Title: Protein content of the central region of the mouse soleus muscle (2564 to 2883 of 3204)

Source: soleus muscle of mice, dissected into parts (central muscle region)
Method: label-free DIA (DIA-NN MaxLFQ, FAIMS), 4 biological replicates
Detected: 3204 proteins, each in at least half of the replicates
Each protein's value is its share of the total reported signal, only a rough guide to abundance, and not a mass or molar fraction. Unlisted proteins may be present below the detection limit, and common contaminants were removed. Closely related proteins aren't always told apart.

gene	protein	amount (ppm)
Myo6	Unconventional myosin-VI	7.4
Sap30bp	SAP30-binding protein	7.4
Nmi	N-myc-interactor	7.4
Snrnp40	U5 small nuclear ribonucleoprotein 40 kDa protein	7.4
Pepd	Xaa-Pro dipeptidase	7.3
Ppic	Peptidyl-prolyl cis-trans isomerase C	7.3
Pik3c2a	Phosphatidylinositol 4-phosphate 3-kinase C2 domain-containing subunit alpha	7.3
Mbl1	Mannose-binding protein A	7.3
Dab2ip	Disabled homolog 2-interacting protein	7.3
Ganab	Neutral alpha-glucosidase AB	7.3
Zpr1	Zinc finger protein ZPR1	7.3
Atxn10	Ataxin-10	7.3
Prpf8	Pre-mRNA-processing-splicing factor 8	7.2
Tor1aip2	Torsin-1A-interacting protein 2	7.2
Pde4dip	Myomegalin	7.2
Galk2	N-acetylgalactosamine kinase	7.2
Rbmxl1	RNA binding motif protein, X-linked-like-1	7.2
Pofut2	GDP-fucose protein O-fucosyltransferase 2	7.2
Txndc9	Thioredoxin domain-containing protein 9	7.2
Lama5	Laminin subunit alpha-5	7.1
Ptk2	Focal adhesion kinase 1	7.1
Ccdc134	Coiled-coil domain-containing protein 134	7.1
Guk1	Guanylate kinase	7.1
Top3b	DNA topoisomerase 3-beta-1	7.1
Nsdhl	Sterol-4-alpha-carboxylate 3-dehydrogenase, decarboxylating	7.1
Mme	Neprilysin	7.1
Ap3d1	AP-3 complex subunit delta-1	7.1
Hdgfl2	Hepatoma-derived growth factor-related protein 2	7.1
Dnajb6	DnaJ homolog subfamily B member 6	7
Zcchc8	Zinc finger CCHC domain-containing protein 8	7
Gtpbp1	GTP-binding protein 1	7
Nrbp1	Nuclear receptor-binding protein	7
Lima1	LIM domain and actin-binding protein 1	7
Cbx5	Chromobox protein homolog 5	7
Mrpl15	Large ribosomal subunit protein uL15m	7
Atg7	Ubiquitin-like modifier-activating enzyme ATG7	7
S100a9	Protein S100-A9	7
Vrk1	Serine/threonine-protein kinase VRK1	7
Htra2	Serine protease HTRA2, mitochondrial	7
Rnps1	RNA-binding protein with serine-rich domain 1	7
Diablo	Diablo IAP-binding mitochondrial protein	7
Fam98a	Protein FAM98A	6.9
Mbl2	Mannose-binding protein C	6.9
Vasp	Vasodilator-stimulated phosphoprotein	6.9
Ap3m1	AP-3 complex subunit mu-1	6.9
Ipo13	Importin-13	6.9
Ccar1	Cell division cycle and apoptosis regulator protein 1	6.9
Sqor	Sulfide:quinone oxidoreductase, mitochondrial	6.9
Mrps35	Small ribosomal subunit protein mS35	6.9
Ube2d3	Ubiquitin-conjugating enzyme E2 D3	6.9
Agrn	Agrin	6.9
Mtif3	Translation initiation factor IF-3, mitochondrial	6.9
Smarce1	SWI/SNF-related matrix-associated actin-dependent regulator of chromatin subfamily E member 1	6.8
Dnajc21	DnaJ homolog subfamily C member 21	6.8
Pir	Pirin	6.8
Grsf1	G-rich sequence factor 1	6.8
Hras	GTPase HRas	6.8
Chchd6	MICOS complex subunit Mic25	6.8
Ldhd	Probable D-lactate dehydrogenase, mitochondrial	6.7
Fnbp1	Formin-binding protein 1	6.7
Pcnt	Pericentrin	6.7
Matr3	Matrin-3	6.7
Serpine2	Glia-derived nexin	6.7
Fnta	Protein farnesyltransferase/geranylgeranyltransferase type-1 subunit alpha	6.7
Rab9a	Ras-related protein Rab-9A	6.7
Cuedc2	CUE domain-containing protein 2	6.7
Afg3l1	Mitochondrial inner membrane m-AAA protease component AFG3L1	6.7
Mta1	Metastasis-associated protein MTA1	6.7
Sh3kbp1	SH3 domain-containing kinase-binding protein 1	6.7
Sacs	Sacsin	6.7
Zbtb8os	Protein archease	6.7
Irf2bp2	Interferon regulatory factor 2-binding protein 2	6.7
Bckdk	Branched-chain alpha-ketoacid dehydrogenase kinase	6.6
Glipr2	Golgi-associated plant pathogenesis-related protein 1	6.6
Nemf	Ribosome quality control complex subunit NEMF	6.5
Thnsl1	Threonine synthase-like 1	6.5
Sf3a2	Splicing factor 3A subunit 2	6.5
Arfgef2	Brefeldin A-inhibited guanine nucleotide-exchange protein 2	6.5
Mphosph6	M-phase phosphoprotein 6	6.5
Ctsb	Cathepsin B	6.5
Ints3	Integrator complex subunit 3	6.5
Egfr	Epidermal growth factor receptor	6.4
Gpc4	Glypican-4	6.4
Mipep	Mitochondrial intermediate peptidase	6.4
Aox1	Aldehyde oxidase 1	6.4
Snx18	Sorting nexin-18	6.4
Dbnl	Drebrin-like protein	6.4
Ccdc93	Coiled-coil domain-containing protein 93	6.3
Afm	Afamin	6.3
Wdr47	WD repeat-containing protein 47	6.3
Usp7	Ubiquitin carboxyl-terminal hydrolase 7	6.3
Gucy1b1	Guanylate cyclase soluble subunit beta-1	6.3
Wars2	Tryptophan--tRNA ligase, mitochondrial	6.3
Rras2	Ras-related protein R-Ras2	6.3
Dnajc28	DnaJ homolog subfamily C member 28	6.3
Celf2	CUGBP Elav-like family member 2	6.2
Grwd1	Glutamate-rich WD repeat-containing protein 1	6.2
Fkbp9	Peptidyl-prolyl cis-trans isomerase FKBP9	6.2
Ccdc127	Coiled-coil domain-containing protein 127	6.2
Atp5if1	ATPase inhibitor, mitochondrial	6.2
Elac2	Zinc phosphodiesterase ELAC protein 2	6.2
Gab1	GRB2-associated-binding protein 1	6.2
Cnpy4	Protein canopy homolog 4	6.2
Prg4	Proteoglycan 4	6.2
Nufip2	FMR1-interacting protein NUFIP2	6.1
Tmed4	Transmembrane emp24 domain-containing protein 4	6.1
Masp1	Mannan-binding lectin serine protease 1	6.1
Cdc16	Cell division cycle protein 16 homolog	6.1
Pef1	Peflin	6.1
Nfib	Nuclear factor 1 B-type	6
Scpep1	Retinoid-inducible serine carboxypeptidase	6
Angptl7	Angiopoietin-related protein 7	6
Psmf1	Proteasome inhibitor PI31 subunit	6
Map4k5	Mitogen-activated protein kinase kinase kinase kinase 5	6
Rflnb	Refilin-B	6
Nup98	Nuclear pore complex protein Nup98-Nup96	5.9
Prpsap1	Phosphoribosyl pyrophosphate synthase-associated protein 1	5.9
Klc4	Kinesin light chain 4	5.9
Ppp6r2	Serine/threonine-protein phosphatase 6 regulatory subunit 2	5.9
Serhl	Serine hydrolase-like protein	5.9
Vcpip1	Deubiquitinating protein VCPIP1	5.9
Hp	Haptoglobin	5.9
P4ha2	Prolyl 4-hydroxylase subunit alpha-2	5.9
Gigyf2	GRB10-interacting GYF protein 2	5.9
Mybbp1a	Myb-binding protein 1A	5.8
Tmem223	Transmembrane protein 223	5.8
Ggt5	Glutathione hydrolase 5 proenzyme	5.8
Ppl	Periplakin	5.8
Tars3	Threonine--tRNA ligase 2, cytoplasmic	5.8
Gpcpd1	Glycerophosphocholine phosphodiesterase GPCPD1	5.8
Ttc38	Tetratricopeptide repeat protein 38	5.7
Dhrs1	Dehydrogenase/reductase SDR family member 1	5.7
Acsl3	Fatty acid CoA ligase Acsl3	5.7
Tmf1	TATA element modulatory factor	5.7
Mxra7	Matrix-remodeling-associated protein 7	5.7
P01878	Ig alpha chain C region	5.7
Naga	Alpha-N-acetylgalactosaminidase	5.7
Arfgap3	ADP-ribosylation factor GTPase-activating protein 3	5.7
Ivns1abp	Influenza virus NS1A-binding protein homolog	5.7
Stx6	Syntaxin-6	5.6
Eepd1	Endonuclease/exonuclease/phosphatase family domain-containing protein 1	5.6
Lyrm2	LYR motif-containing protein 2	5.6
Arf3/Arf1	ADP-ribosylation factor 3	5.6
Bclaf1	Bcl-2-associated transcription factor 1	5.6
Map1lc3b	Microtubule-associated protein 1 light chain 3 beta	5.6
Eif3k	Eukaryotic translation initiation factor 3 subunit K	5.6
Fkbp10	Peptidyl-prolyl cis-trans isomerase FKBP10	5.6
Dbn1	Drebrin	5.6
Cdc73	Parafibromin	5.6
Copg2	Coatomer subunit gamma-2	5.6
F10	Coagulation factor X	5.6
Stx18	Syntaxin-18	5.6
Tpd52	Tumor protein D52	5.5
Mtrex	Exosome RNA helicase MTR4	5.5
Maea	E3 ubiquitin-protein transferase MAEA	5.5
Smap2	Stromal membrane-associated protein 2	5.5
Mrps30	Large ribosomal subunit protein mL65	5.5
Rdh13	Retinol dehydrogenase 13	5.5
Mndal	Myeloid cell nuclear differentiation antigen-like protein	5.5
Ddx42	ATP-dependent RNA helicase DDX42	5.4
Ddx18	ATP-dependent RNA helicase DDX18	5.4
Arpc2	Actin-related protein 2/3 complex subunit 2	5.4
Adck1	AarF domain-containing protein kinase 1	5.4
Dhx30	ATP-dependent RNA helicase DHX30	5.4
Dnajc1	DnaJ homolog subfamily C member 1	5.4
Ptgr1	Prostaglandin reductase 1	5.3
Bmp2k	BMP-2-inducible protein kinase	5.3
Hlcs	Biotin--protein ligase	5.3
Pnn	Pinin	5.3
Patl1	Protein PAT1 homolog 1	5.3
Nbr1	Next to BRCA1 gene 1 protein	5.3
Nrp1	Neuropilin-1	5.3
Gtf2i	General transcription factor II-I	5.3
Tbcd	Tubulin-specific chaperone D	5.3
Drap1	Dr1-associated corepressor	5.2
Alad	Delta-aminolevulinic acid dehydratase	5.2
Ddost	Dolichyl-diphosphooligosaccharide--protein glycosyltransferase 48 kDa subunit	5.2
Osbpl9	Oxysterol-binding protein-related protein 9	5.2
Phlda3	Pleckstrin homology-like domain family A member 3	5.2
Tpd52l1	Tumor protein D53	5.2
Slc12a4	Solute carrier family 12 member 4	5.2
Inpp4a	Inositol polyphosphate-4-phosphatase type I A	5.2
Zc3h18	Zinc finger CCCH domain-containing protein 18	5.1
Ik	Protein Red	5.1
S100a11	Protein S100-A11	5.1
Prpf6	Pre-mRNA-processing factor 6	5.1
Polr2i	DNA-directed RNA polymerase II subunit RPB9	5.1
Yy1	Transcriptional repressor protein YY1	5.1
Arrb1	Beta-arrestin-1	5.1
Cspg4	Chondroitin sulfate proteoglycan 4	5.1
Wbp11	WW domain-binding protein 11	5.1
Cryzl1	Quinone oxidoreductase-like protein 1	5
Anp32e	Acidic leucine-rich nuclear phosphoprotein 32 family member E	5
Nfic	Nuclear factor 1 C-type	5
Smap	Small acidic protein	5
Sec16a	Protein transport protein Sec16A	5
Nutf2	Nuclear transport factor 2	5
Zmynd11	Zinc finger MYND domain-containing protein 11	5
Plxdc2	Plexin domain-containing protein 2	4.9
Hdac1	Histone deacetylase 1	4.9
Mycbp2	E3 ubiquitin-protein ligase MYCBP2	4.9
Exoc5	Exocyst complex component 5	4.9
Poglut3	Protein O-glucosyltransferase 3	4.9
Fabp5	Fatty acid-binding protein 5	4.9
Urod	Uroporphyrinogen decarboxylase	4.9
Aak1	AP2-associated protein kinase 1	4.9
Itgam	Integrin alpha-M	4.9
Slc25a24	Mitochondrial adenyl nucleotide antiporter SLC25A24	4.9
Ksr1	Kinase suppressor of Ras 1	4.9
Mrtfb	Myocardin-related transcription factor B	4.9
Ifi211	Interferon-activable protein 211	4.8
Gtpbp4	GTP-binding protein 4	4.8
Pon3	Serum paraoxonase/lactonase 3	4.8
Nfyb	Nuclear transcription factor Y subunit beta	4.8
Fbln1	Fibulin-1	4.8
Tor1b	Torsin-1B	4.8
Ythdf2	YTH domain-containing family protein 2	4.8
Rap2a	Ras-related protein Rap-2a	4.8
Xpo4	Exportin-4	4.8
Parl	Presenilin-associated rhomboid-like protein, mitochondrial	4.8
St3gal5	Lactosylceramide alpha-2,3-sialyltransferase	4.7
Dhx15	ATP-dependent RNA helicase DHX15	4.7
Fkbp15	FK506-binding protein 15	4.7
Aip	AH receptor-interacting protein	4.7
Cbfb	Core-binding factor subunit beta	4.7
Uaca	Uveal autoantigen with coiled-coil domains and ankyrin repeats	4.7
Hspa14	Heat shock 70 kDa protein 14	4.6
Pex5	Peroxisomal targeting signal 1 receptor	4.6
Hexa	Beta-hexosaminidase subunit alpha	4.6
Rock1	Rho-associated protein kinase 1	4.6
Ap3s2	AP-3 complex subunit sigma-2	4.6
Pds5b	Sister chromatid cohesion protein PDS5 homolog B	4.6
Dnajc9	DnaJ homolog subfamily C member 9	4.5
Cnn2	Calponin-2	4.5
Oxnad1	Oxidoreductase NAD-binding domain-containing protein 1	4.5
Apoa2	Apolipoprotein A-II	4.5
Mtmr6	Phosphatidylinositol-3,5-bisphosphate 3-phosphatase MTMR6	4.5
Jam3	Junctional adhesion molecule C	4.5
Dus3l	tRNA-dihydrouridine(47) synthase [NAD(P)(+)]-like	4.5
Pck1	Phosphoenolpyruvate carboxykinase, cytosolic [GTP]	4.4
Pitpnb	Phosphatidylinositol transfer protein beta isoform	4.4
Uckl1	Uridine-cytidine kinase-like 1	4.4
Ncam1	Neural cell adhesion molecule 1	4.4
Smchd1	Structural maintenance of chromosomes flexible hinge domain-containing protein 1	4.4
Stau1	Double-stranded RNA-binding protein Staufen homolog 1	4.4
Eloa	Elongin-A	4.4
Bsdc1	BSD domain-containing protein 1	4.4
Clec10a	C-type lectin domain family 10 member A	4.4
Strn	Striatin	4.4
Zc3hc1	Zinc finger C3HC-type protein 1	4.4
Glg1	Golgi apparatus protein 1	4.3
Ccz1	Vacuolar fusion protein CCZ1 homolog	4.3
Bet1l	BET1-like protein	4.3
Tmem43	Transmembrane protein 43	4.3
Rhot2	Mitochondrial Rho GTPase 2	4.3
Gtpbp10	GTP-binding protein 10	4.3
Lrrfip1	Leucine-rich repeat flightless-interacting protein 1	4.3
Polr2b	DNA-directed RNA polymerase II subunit RPB2	4.3
Pon2	Serum paraoxonase/arylesterase 2	4.3
Grb14	Growth factor receptor-bound protein 14	4.3
Plcb3	1-phosphatidylinositol 4,5-bisphosphate phosphodiesterase beta-3	4.3
Samd4a	Protein Smaug homolog 1	4.2
Lsm2	U6 snRNA-associated Sm-like protein LSm2	4.2
Tbc1d9b	TBC1 domain family member 9B	4.2
Supt5h	Transcription elongation factor SPT5	4.2
Gigyf1	GRB10-interacting GYF protein 1	4.2
Aifm2	Ferroptosis suppressor protein 1	4.2
Thbs3	Thrombospondin-3	4.2
Sirt2	NAD-dependent protein deacetylase sirtuin-2	4.2
Serpina3m	Serine protease inhibitor A3M	4.2
Arhgef6	Rho guanine nucleotide exchange factor 6	4.2
Selenoo	Protein adenylyltransferase SelO, mitochondrial	4.2
Washc2	WASH complex subunit 2	4.2
Vti1b	Vesicle transport through interaction with t-SNAREs homolog 1B	4.2
Cdk9	Cyclin-dependent kinase 9	4.2
Gfpt2	Glutamine--fructose-6-phosphate aminotransferase [isomerizing] 2	4.1
Otulin	Ubiquitin thioesterase otulin	4.1
Usp28	Ubiquitin carboxyl-terminal hydrolase 28	4.1
Ppp1r8	Nuclear inhibitor of protein phosphatase 1	4.1
Nudt12	NAD-capped RNA hydrolase NUDT12	4.1
Arhgap31	Rho GTPase-activating protein 31	4.1
Snu13	NHP2-like protein 1	4.1
Pfkp	ATP-dependent 6-phosphofructokinase, platelet type	4
Tacc1	Transforming acidic coiled-coil-containing protein 1	4
Kif21b	Kinesin-like protein KIF21B	4
Igfbp7	Insulin-like growth factor-binding protein 7	4
Ctsl	Procathepsin L	4
Gbp2	Guanylate-binding protein 2	4
Selenos	Selenoprotein S	4
Tjp2	Tight junction protein 2	4
Commd8	COMM domain-containing protein 8	4
Snx9	Sorting nexin-9	3.9
Ppcs	Phosphopantothenate--cysteine ligase	3.9
Rab33b	Ras-related protein Rab-33B	3.9
Fgfrl1	Fibroblast growth factor receptor-like 1	3.9
Pde4d	3',5'-cyclic-AMP phosphodiesterase 4D	3.9
Ctsh	Pro-cathepsin H	3.9
Pck2	Phosphoenolpyruvate carboxykinase [GTP], mitochondrial	3.9
Mrps16	Small ribosomal subunit protein bS16m	3.9
Ppt1	Palmitoyl-protein thioesterase 1	3.9
Lclat1	Lysocardiolipin acyltransferase 1	3.8
Stk38l	Serine/threonine-protein kinase 38-like	3.8
Lrrc40	Leucine-rich repeat-containing protein 40	3.8
Gngt2	Guanine nucleotide-binding protein G(I)/G(S)/G(O) subunit gamma-T2	3.8
Cpsf6	Cleavage and polyadenylation specificity factor subunit 6	3.8
Impact	Protein IMPACT	3.8
Hgs	Hepatocyte growth factor-regulated tyrosine kinase substrate	3.8
Dkc1	H/ACA ribonucleoprotein complex subunit DKC1	3.8
Stx16	Syntaxin-16	3.8
Cd99l2	CD99 antigen-like protein 2	3.8
Hddc3	Guanosine-3',5'-bis(diphosphate) 3'-pyrophosphohydrolase MESH1	3.8
Gipc1	PDZ domain-containing protein GIPC1	3.8
Pes1	Pescadillo homolog	3.8
Uap1	UDP-N-acetylhexosamine pyrophosphorylase	3.8
Sfxn1	Sideroflexin-1	3.8
Tbcc	Tubulin-specific chaperone C	3.7
Pdxdc1	Pyridoxal-dependent decarboxylase domain-containing protein 1	3.7
Snrnp70	U1 small nuclear ribonucleoprotein 70 kDa	3.7
Ccdc50	Coiled-coil domain-containing protein 50	3.7
Mthfd1l	Monofunctional C1-tetrahydrofolate synthase, mitochondrial	3.7